**PG 18:2_18:2**

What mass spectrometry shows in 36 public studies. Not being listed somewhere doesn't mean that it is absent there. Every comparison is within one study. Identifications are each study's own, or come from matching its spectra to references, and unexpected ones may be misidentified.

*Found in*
- liver (Mus musculus): 5 studies
- left ventricle (Homo sapiens): 2 studies
- heart (Mus musculus): 2 studies
- ear skin (Mus musculus): 2 studies
- feces (Mus musculus): 2 studies
- basal ganglia (Mus musculus): 2 studies
- cerebellum (Mus musculus): 2 studies
- cerebral cortex (Mus musculus): 2 studies
- hippocampus (Mus musculus): 2 studies
- hypothalamus (Mus musculus): 2 studies
- medulla (Mus musculus): 2 studies
- midbrain (Mus musculus): 2 studies
- olfactory bulb (Mus musculus): 2 studies
- pons (Mus musculus): 2 studies
- thalamus (Mus musculus): 2 studies
- cerebrum (Mus musculus): 2 studies
- bulb (Allium sativum): 1 study
- head (Drosophila melanogaster): 1 study
- fruit (Fragaria x ananassa): 1 study
- whole body (Haemonchus contortus): 1 study
- tongue (Homo sapiens): 1 study
- subcutaneous adipose tissue (Homo sapiens): 1 study
- visceral adipose tissue (Homo sapiens): 1 study
- intestinal lumen (Homo sapiens): 1 study
- A549 cells (Homo sapiens): 1 study
- A549 cells (Homo sapiens with Rickettsia parkeri): 1 study
- feces (Homo sapiens): 1 study
- leaf (Lactuca sativa): 1 study
- fruit (Malus domestica): 1 study
- adrenal gland (Mus musculus): 1 study
- brown adipose tissue (Mus musculus): 1 study
- kidney (Mus musculus): 1 study
- skeletal muscle (Mus musculus): 1 study
- small intestine (Mus musculus): 1 study
- testis (Mus musculus): 1 study
- retina (Mus musculus): 1 study
- lung airways (Mus musculus): 1 study
- adipose tissue (Mus musculus): 1 study
- inguinal adipose tissue (Mus musculus): 1 study
- perigonadal adipose tissue (Mus musculus): 1 study
- liver tumor (Mus musculus): 1 study
- spinal cord (Mus musculus): 1 study
- bone marrow-derived macrophages (Mus musculus): 1 study
- CD8+ T cells (Mus musculus): 1 study
- cultured cells (Mycoplasma mycoides): 1 study
- white adipose tissue (Myotis lucifugus): 1 study
- leaf (Ocimum basilicum): 1 study
- kidney (Rattus norvegicus): 1 study
- lung (Rattus norvegicus): 1 study
- brown adipose tissue (Rattus norvegicus): 1 study

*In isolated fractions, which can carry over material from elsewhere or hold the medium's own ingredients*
- frontal cortex, extracellular vesicles (Homo sapiens): 1 study
- heart, mitochondria (Mus musculus): 1 study
- skeletal muscle, mitochondria (Mus musculus): 1 study

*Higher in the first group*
- LPS plus IFNγ vs untreated, in bone marrow-derived macrophages from mice: 21× (n=4)
- G6pd knockout vs G6pd control, in activated splenic naive CD8+ T cells from male C57BL/6J mice, cultured with anti-CD3, anti-CD28 and IL-2 for 24 h: 2.6× (n=3)
- esophageal adenocarcinoma vs healthy normal esophagus, in esophageal biopsy tissue from patients: 8.5× (n=10)
- high-cellulose purified diet with 8% inulin vs low-fiber purified diet, both with anti-PD-1, in feces of female C57BL/6J mice bearing subcutaneous tumors: 5.8× (n=6)
- transverse aortic constriction vs sham, in Pla2g6 wild-type mice, in hearts of adult male C57BL/6J mice: 1.6× (n=4)
- Fads2 knockout vs wild type, in liver of 8-10 week old male C57BL/6J mice: 4.7× (n=3)
- LPS (24 h) vs vehicle, in liver of pregnant mice at gestational day 17: 1.7× (n=7)
- house dust mite sensitization vs saline, filtered air, in microdissected lung airways of adult male BALB/c mice: 2.2× (n=8)
- Fads2 knockout vs wild type, in testis of 8-10 week old male C57BL/6J mice: 4.7× (n=3)
- obese vs lean, visceral depot, in visceral white adipose tissue pools from humans: 5.9× (n=3)

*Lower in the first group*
- lauric acid-rich diet vs normal chow, both with vehicle, in plasma of female mice with experimental autoimmune encephalomyelitis: 5.4× (n=9)
- cardiomyocyte-specific Pla2g6 knockout vs wild type, both after transverse aortic constriction, in hearts of adult male C57BL/6J mice: 2.2× (n=5)